CALS10, Callose synthase 10, Arabidopsis thaliana [Q9SJM0]

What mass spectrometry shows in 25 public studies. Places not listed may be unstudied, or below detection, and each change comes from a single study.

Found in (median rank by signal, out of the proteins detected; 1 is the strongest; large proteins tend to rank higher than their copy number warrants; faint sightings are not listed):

- leaf: #1300 of 3800 (2 studies, 890 to 1700)
- root: #2300 of 7100 (4 studies, 1500 to 3500)
- leaf epidermis: #1800 of 3700 (1 study)
- cultured cells: #2300 of 5100 (2 studies, 1300 to 3300)
- shoot: #2600 of 6000 (3 studies, 1200 to 2700)
- cell suspension culture: #2300 of 4800 (1 study)
- seedling: #2700 of 4300 (5 studies, 1300 to 3100)
- seed: #3800 of 7800 (1 study)
- whole plant: #4500 of 8500 (2 studies, 3900 to 5200)

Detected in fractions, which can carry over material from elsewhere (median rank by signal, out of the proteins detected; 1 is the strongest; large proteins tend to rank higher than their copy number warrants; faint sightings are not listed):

- root, plasma membrane: #350 of 4800 (1 study)
- inflorescence, nuclei-enriched extract: #490 of 3200 (1 study)
- cultured cells, clathrin-coated vesicles: #750 of 3400 (1 study)

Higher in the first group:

- pNHP1 line vs wild type [leaves of 28-day-old Arabidopsis thaliana plants]: 3-fold (n=3)
- pNHP2 line vs wild type [leaves of 28-day-old Arabidopsis thaliana plants]: 3.1-fold (n=3)
- carbon starvation vs control with carbon, in atg5 knockout [Arabidopsis thaliana plants]: 6-fold (n=4)

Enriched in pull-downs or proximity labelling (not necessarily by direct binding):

- CASP1-TurboID vs cytosolic TurboID [streptavidin pull-downs from roots of Arabidopsis thaliana seedlings fed biotin]: 8.6-fold (n=3)
- TurboID-YFP-LTI6b pull-down vs untagged rhm1-1 background [streptavidin pull-downs from biotin-treated rhm1-1 mutant seedlings expressing TurboID-YFP-LTI6b vs streptavidin pull-downs from biotin-treated rhm1-1 mutant seedlings without TurboID construct]: 36-fold (n=3)

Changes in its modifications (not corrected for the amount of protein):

- S154 phosphorylation (Q9SJM0): phosphate vs phosphate-starved [Arabidopsis thaliana suspension cell cultures]: 4.6-fold higher (n=4)